Proteins co-purifying with TAP-tagged LSU1 from 4-day Arabidopsis thaliana seedlings under sulfur deficiency

The LSU family comprises four small coiled-coil proteins in Arabidopsis whose genes are switched on during sulfur starvation and whose products bind many other proteins. Seedlings overexpressing LSU1 fused to a TAP tag, or the TAP tag alone as a background control, were grown for 4 days on medium in which sulfate was replaced by chloride, and tandem affinity purifications from each were analysed by mass spectrometry.

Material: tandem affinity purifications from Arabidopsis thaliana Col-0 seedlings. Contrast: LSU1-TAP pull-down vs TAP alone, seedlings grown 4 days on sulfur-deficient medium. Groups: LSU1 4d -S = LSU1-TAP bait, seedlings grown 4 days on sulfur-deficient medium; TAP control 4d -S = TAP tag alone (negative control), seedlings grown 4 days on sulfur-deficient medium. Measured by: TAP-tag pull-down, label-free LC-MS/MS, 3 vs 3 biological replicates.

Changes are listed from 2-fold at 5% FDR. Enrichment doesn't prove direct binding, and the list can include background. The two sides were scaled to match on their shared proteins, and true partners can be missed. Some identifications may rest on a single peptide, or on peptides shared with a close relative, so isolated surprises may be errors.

Of 46 proteins compared, 1 was enriched.

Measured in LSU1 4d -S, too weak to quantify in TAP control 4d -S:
* LSU1, Protein RESPONSE TO LOW SULFUR 1 — 3/3 replicates

The LSU1 bait itself stands out against the tag-only background under these conditions. The bait is driven by the 35S promoter, so its recovery does not reflect endogenous regulation by sulfur.